## Sus scrofa EPB42 (erythrocyte membrane protein band 4.2)

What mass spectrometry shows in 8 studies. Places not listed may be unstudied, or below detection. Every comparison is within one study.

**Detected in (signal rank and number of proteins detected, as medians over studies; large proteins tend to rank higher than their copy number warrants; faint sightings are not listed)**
* lung — no. 810 of 4600 (1 study)
* lung — no. 1000 of 6100 (1 study)
* blood plasma — no. 420 of 1000 (1 study)
* right atrium — no. 1700 of 5200 (1 study)
* lung upper lobe — no. 1800 of 2900 (1 study)
* lung lower lobe — no. 2200 of 3200 (1 study)
* pituitary gland — no. 3200 of 6400 (1 study)
* left ventricle — no. 3100 of 5000 (1 study)
* longissimus dorsi muscle — no. 3300 of 5100 (1 study)
* right ventricle — no. 3400 of 5000 (1 study)
* left atrium — no. 3600 of 5200 (1 study)

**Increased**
* backfat of Ningxiang barrow pigs | 240 days vs 60 days of age | 1.8-fold (n=3)
* backfat of Ningxiang barrow pigs | 360 days vs 60 days of age | 1.7-fold (n=3)

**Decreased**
* lung biopsies of anaesthetised Yorkshire pigs | endpoint after lavage and harmful ventilation vs before injury | 3.8-fold (n=2)